## Proteome of human A549 lung carcinoma cells 24 hours after ChAdOx1 nCoV-19 infection (rows 1–336 of 6397)

ChAdOx1 nCoV-19 is a COVID-19 vaccine built on a chimpanzee adenovirus (Y25) whose E1 and E3 regions are deleted, so it cannot replicate in normal cells. It carries a codon-optimised SARS-CoV-2 spike gene driven by a CMV promoter. Confluent A549 lung carcinoma cells were infected at 10 infectious units per cell and harvested 24 hours later. Proteins were quantified by tandem mass tag labelling.

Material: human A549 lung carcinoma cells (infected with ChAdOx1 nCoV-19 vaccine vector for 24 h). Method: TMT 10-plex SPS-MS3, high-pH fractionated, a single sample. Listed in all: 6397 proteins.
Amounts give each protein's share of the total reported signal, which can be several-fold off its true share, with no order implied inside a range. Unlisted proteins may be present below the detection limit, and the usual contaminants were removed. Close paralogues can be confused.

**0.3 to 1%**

ACTG1
AHNAK
AKR1B10
ALDH1A1
ANXA2
DYNC1H1
EEF1A1
EEF2
FLNA
FLNB
GAPDH
HSP90AA1
HSPA8
KRT8
MYH9
PKM
PLEC
PRKDC

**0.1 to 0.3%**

AARS1
ACLY
ACTN1
ACTN4
AHNAK2
AKAP12
AKR1B1
AKR1C3
ALDOA
ANXA1
ATP2A2
ATP5F1A
CALR
CANX
CCT2
CCT3
CCT5
CCT8
CFL1
CKAP5
CPS1
DDX21
DHX9
DSP
EEF1G
EIF4A1
EIF4G1
EIF5B
ENO1
EPRS1
FASN
FKBP4
G6PD
GCN1
GDI2
H1-4
HDLBP
HNRNPK
HNRNPM
HNRNPU
HSP90AB1
HSP90B1
HSPA4
HSPA5
HSPA9
HSPD1
HSPH1
HUWE1
IQGAP1
KRT18
KRT7
KTN1
LDHA
LDHB
LMNA
LRPPRC
MAP1B
MKI67
MSN
MYO1B
MYOF
NCL
NPM1
NQO1
P4HB
PA2G4
PABPC1
PARP1
PDIA4
PFKP
PFN1
PGD
PGK1
PLS3
PPIA
PRDX1
PRPF8
RANBP2
RPL4
RPS2
RPS27A
RPS3
RRBP1
SLC3A2
SNRNP200
SPTAN1
SPTBN1
STIP1
TAGLN2
TKT
TLN1
TOP2A
TPR
TUBB4B
TXNRD1
UBR4
UGDH
VCL
VCP
VIM
XRCC6
YWHAE
YWHAQ
YWHAZ

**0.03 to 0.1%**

ABCC1
ACACA
ADAR
AHCY
AIFM1
AKR1C1
AKR1C2
ANXA4
ANXA5
AP2B1
ASPH
ATIC
ATP1A1
ATP5F1B
BASP1
BAZ1B
CACYBP
CAD
CALU
CAND1
CAP1
CARS1
CCT4
CCT6A
CCT7
CHD4
CKAP4
CLIC1
CNOT1
COPA
COPB1
COPB2
CPLX2
CS
CSDE1
CSE1L
CTNNA1
CTPS1
CTTN
DARS1
DDB1
DDX1
DDX5
DHX15
DNMT1
DSTN
EEF1B2
EFTUD2
EIF3CL
EIF3E
EIF4G2
EZR
FARSB
FLII
FSCN1
FUBP1
GANAB
GARS1
GART
GEMIN5
GMPS
GOLGA4
GOLGB1
GOT2
GSPT1
GSR
GSTP1
GTPBP4
H2BC21
H3-7
H4C1
HADHB
HDGF
HEATR1
HMGB1
HNRNPA1
HNRNPA2B1
HNRNPC
HNRNPD
HNRNPUL1
HNRNPUL2
HSPA2
HSPE1
HYOU1
IARS1
IDE
IDH1
IGF2BP1
IMMT
IMPDH2
IPO5
IPO7
ITGB1
KIF5B
KPNA2
KPNB1
LARS1
LASP1
LRRC59
LTA4H
MCM2
MCM3
MCM5
MCM6
MCM7
MDH1
MDH2
MSH6
MTREX
MVP
MYBBP1A
MYO18A
MYO1C
NARS1
NAT10
NCAPD2
NONO
NPEPPS
NSUN2
NUDC
NUMA1
PAICS
PCBP1
PCNA
PDCD6IP
PDIA3
PDIA6
PDS5A
PGAM1
POR
PPA1
PPIB
PPP2R1A
PRDX6
PRMT1
PSAT1
PSMC1
PSMC2
PSMC3
PSMD1
PSMD2
PSMD3
PTGR1
PYGB
RACK1
RANGAP1
RARS1
ROCK2
RPL10A
RPL13A
RPL23A
RPL3
RPL5
RPL6
RPL7
RPL7A
RPLP0
RPN1
RPS10
RPS19
RPS3A
RPS4X
RPS6
RUVBL2
SAFB
SERBP1
SF3B1
SF3B2
SF3B3
SFPQ
SLC25A5
SMC1A
SMC2
SMC3
SMC4
SMCHD1
SND1
SRRM2
SRRT
SSB
SSRP1
STAT1
SUPT16H
SYNCRIP
TALDO1
TARS1
TCOF1
TCP1
TFRC
TJP1
TNKS1BP1
TNPO1
TNS3
TPI1
TPM1
TRAP1
TRIM28
TRIP12
TUBA4A
TUFM
TXN
UBA1
UBA2
UCHL1
USP7
USP9X
VARS1
VDAC1
VPS13C
XPO1
XRCC5
XRN2
YARS1
YWHAG

The most abundant proteins are host structural, glycolytic and chaperone proteins, including keratins 8, 18 and 7 typical of this epithelial-like line. High ALDH1A1, AKR1B10 and CPS1 also mark it as A549. The ER chaperones BiP (HSPA5) and endoplasmin (HSP90B1) rank among the top fifty.